**ccoP-II – Cbb3-type cytochrome c oxidase subunit in Pseudomonas putida**

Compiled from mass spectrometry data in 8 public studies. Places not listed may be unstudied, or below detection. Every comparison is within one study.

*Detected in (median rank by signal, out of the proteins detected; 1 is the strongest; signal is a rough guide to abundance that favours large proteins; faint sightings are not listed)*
cultured cells [#950 of 2100 (8 studies, middle half 690 to 1100)]

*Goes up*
CRISPRi PP_0368+PP_0528+PP_0812 vs control strain — Pseudomonas putida KT2440 CRISPRi strains engineered for isoprenol production — 3-fold (n=3)
CRISPRi PP_0368+PP_0751+PP_0812 vs control strain — Pseudomonas putida KT2440 CRISPRi strains engineered for isoprenol production — 3-fold (n=3)
CRISPRi PP_0368+PP_0751+PP_0813 vs control strain — Pseudomonas putida KT2440 CRISPRi strains engineered for isoprenol production — 3.2-fold (n=3)
CRISPRi PP_0368+PP_0812+PP_0814 vs control strain — Pseudomonas putida KT2440 CRISPRi strains engineered for isoprenol production — 3.9-fold (n=3); this study has 5 more such comparisons

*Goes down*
L-malate added to D-alanine vs D-alanine alone — engineered Pseudomonas putida KT2440 strain grown in M9 minimal medium — 2.5-fold (n=3)
p-coumarate added to D-alanine and L-malate vs D-alanine and L-malate alone — engineered Pseudomonas putida KT2440 strain grown in M9 minimal medium — 16-fold (n=3)
isoprenol vs no isoprenol — Pseudomonas putida KT2440 strain HGL0496 cultured in M9 glucose medium — 7.1-fold (n=3)
isoprenol vs no isoprenol — Pseudomonas putida KT2440 strain HGL0500 cultured in M9 glucose medium — 9.8-fold (n=3)
isoprenol vs no isoprenol — Pseudomonas putida KT2440 strain HGL0638 cultured in M9 glucose medium — 11-fold (n=3)
isoprenol vs no isoprenol — Pseudomonas putida KT2440 strain HGL0640 cultured in M9 glucose medium — 4.1-fold (n=3)